== Saccharomyces cerevisiae RSP5 – E3 ubiquitin-protein ligase RSP5 ==

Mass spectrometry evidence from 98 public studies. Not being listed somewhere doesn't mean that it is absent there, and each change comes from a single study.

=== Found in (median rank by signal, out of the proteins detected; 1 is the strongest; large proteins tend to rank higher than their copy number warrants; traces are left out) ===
* meiotic cells  #530 of 2600 (1 study)
* cultured cells  #680 of 3000 (84 studies, middle half 530 to 920)
* colonies  #700 of 2500 (1 study)

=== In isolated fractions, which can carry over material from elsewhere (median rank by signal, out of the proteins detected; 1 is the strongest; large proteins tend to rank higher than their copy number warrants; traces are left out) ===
* cultured cells, crude membranes  #160 of 3500 (1 study)
* cultured cells, vacuoles  #200 of 1600 (4 studies, 110 to 480)
* cultured cells, nucleus  #330 of 3400 (1 study)
* cultured cells, carbonate-washed membranes  #320 of 2900 (1 study)
* cultured cells, ER membranes, Elo3 immunoisolation  #350 of 2100 (1 study)
* cultured cells, ER membranes, Rtn1 immunoisolation  #370 of 1600 (1 study)
* cultured cells, chromatin  #640 of 4300 (2 studies, 570 to 700)
* cultured cells, 12,000 g pellet  #640 of 3600 (1 study)
* cultured cells, insoluble fraction  #590 of 3000 (2 studies, 510 to 660)
* cultured cells, 24,000 g pellet  #680 of 3400 (1 study)
* cultured cells, mitochondria  #730 of 3500 (2 studies, 520 to 940)
* cultured cells, 6,000 g pellet  #830 of 4000 (1 study)
* cultured cells, 78,000 g pellet  #700 of 2800 (1 study)
* cultured cells, soluble fraction  #690 of 2700 (1 study)
* cultured cells, 3,000 g pellet  #1100 of 3900 (1 study)
* cultured cells, 1,000 g pellet  #1100 of 3900 (1 study)

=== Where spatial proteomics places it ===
* cytosol  yeast cells

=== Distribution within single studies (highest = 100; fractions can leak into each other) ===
* fractions of cultured cells: ER membranes, Rtn1 immunoisolation 100, crude membranes 95, carbonate-washed membranes 69, whole 48
* fractions of cultured cells: 30 kDa filter retentate 100, 100 kDa filter retentate 50, 50 kDa filter retentate 47
* fractions of cultured cells: 12,000 g pellet 100, 6,000 g pellet 91, 24,000 g pellet 78, 3,000 g pellet 76, down to cytosol 25

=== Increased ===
* nitrogen limitation (C/N 30) vs carbon limitation, in Saccharomyces cerevisiae chemostat cultures at dilution rate 0.2 per hour: 1.3-fold (n=2)
* nitrogen limitation (C/N 115) vs carbon limitation, in Saccharomyces cerevisiae chemostat cultures at dilution rate 0.2 per hour: 1.8-fold (n=2)

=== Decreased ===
* 46 °C for 30 min vs 25 °C, in soluble fraction of Saccharomyces cerevisiae cultures: 6.6-fold (n=3)
* 42 °C for 60 min vs 25 °C, Hsf1-depleted Msn2/4-deleted cells, in Saccharomyces cerevisiae cells: 2-fold (n=3)

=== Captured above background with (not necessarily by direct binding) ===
* Lsm7-TAP pull-down vs total extract, in TAP-tag purifications from Saccharomyces cerevisiae cells vs total protein extract of Saccharomyces cerevisiae cells: 9.7-fold (n=3)
* Pat1-TAP pull-down vs total extract, in TAP-tag purifications from Saccharomyces cerevisiae cells vs total protein extract of Saccharomyces cerevisiae cells: 6.4-fold (n=3)

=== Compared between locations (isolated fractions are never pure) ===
* pellet vs supernatant fraction, unstressed, in high-speed sedimentation fractions of cross-linked lysate of Saccharomyces cerevisiae cells expressing Myc-tagged Tpk3: 1.6-fold higher (n=3)

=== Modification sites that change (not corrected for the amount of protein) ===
* S155 phosphorylation (P39940): starvation vs exponential growth, in Saccharomyces cerevisiae BY4741 cells: 3.2-fold higher (n=2)
* S215 phosphorylation (P39940): nitrogen starvation vs exponential growth, wild type, in Saccharomyces cerevisiae wild-type cells grown in synthetic dextrose complete medium: 1.5-fold higher (n=6)
* S222 phosphorylation (P39940): rapamycin for 1 h vs untreated, in npr1 deletion cells, in Saccharomyces cerevisiae cells grown in synthetic dextrose complete medium: 1.5-fold higher (n=3)
* S754 phosphorylation (P39940): nitrogen starvation vs exponential growth, wild type, in Saccharomyces cerevisiae wild-type cells grown in synthetic dextrose complete medium: 2.1-fold higher (n=6)